Title: SCO1571, Pyridoxamine 5'-phosphate oxidase N-terminal domain-containing protein in Streptomyces coelicolor

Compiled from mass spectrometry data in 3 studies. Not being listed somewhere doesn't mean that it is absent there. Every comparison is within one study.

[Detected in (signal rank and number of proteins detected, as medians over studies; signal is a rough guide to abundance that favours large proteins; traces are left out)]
  cultured cells; no. 1000 of 1900 (2 studies, 990 to 1100)

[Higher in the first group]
  strain 2H1A vs wild type, in Streptomyces coelicolor colonies grown on SFM agar: 3.4x (n=3)
  strain 2H1I vs wild type, in Streptomyces coelicolor colonies grown on SFM agar: 3.1x (n=3)
  strain 8H1B vs wild type, in Streptomyces coelicolor colonies grown on SFM agar: 2.5x (n=3)
  strain 9H1A vs wild type, in Streptomyces coelicolor colonies grown on SFM agar: 2.8x (n=3)
  strain 9H1B vs wild type, in Streptomyces coelicolor colonies grown on SFM agar: 2.6x (n=3)
  atrA overexpression vs empty vector, both in scbA deletion strain, 27 h, in Streptomyces coelicolor A3(2) scbA deletion strains grown on solid 79NG medium: 33x (n=3)